Mus musculus Igkv2-137 (Immunoglobulin kappa chain variable 2-137) [A0A0B4J1H6]

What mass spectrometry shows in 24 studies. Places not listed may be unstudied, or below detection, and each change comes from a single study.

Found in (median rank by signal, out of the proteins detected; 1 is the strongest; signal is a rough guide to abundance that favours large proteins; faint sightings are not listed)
• blood plasma	no. 190 of 700 (6 studies, 160 to 730)
• afferent mesenteric lymph	no. 160 of 330 (1 study)
• efferent mesenteric lymph	no. 220 of 350 (1 study)
• bloodstream-form parasites (Trypanosoma brucei brucei with Mus musculus)	no. 850 of 5300 (1 study)
• cerebrospinal fluid	no. 560 of 1800 (3 studies, 360 to 690)
• synovial fluid	no. 790 of 2000 (1 study)
• kidney glomerulus	no. 2600 of 8800 (1 study)
• spleen	no. 3300 of 8500 (2 studies, 3200 to 3300)
• ileum	no. 3300 of 6100 (1 study)
• testis	no. 4000 of 8600 (1 study)
• colon	no. 3900 of 7500 (1 study)
• intestine	no. 4100 of 8000 (1 study)
• lung	no. 4300 of 7900 (3 studies, 2400 to 4900)
• heart	no. 3800 of 6000 (3 studies, 2600 to 4000)
• liver	no. 5600 of 8400 (2 studies, 5200 to 6100)
• thoracic aorta	no. 5500 of 7900 (1 study)

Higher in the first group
• endurance exercise vs no exercise, both on a high-fat diet — blood plasma of male C57BL/6J mice — 1.9x (n=11)
• adenine-induced chronic kidney disease vs control diet, both vehicle-treated — tibial bone marrow of adult male C57BL/6JCrl mice — 1.5x (n=5)
• 4 weeks vs 1 week of age — spleen of C57BL/6J mice — 2x (n=10)

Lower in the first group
• high-fat diet vs chow diet, both without exercise — blood plasma of male C57BL/6J mice — 1.9x (n=11)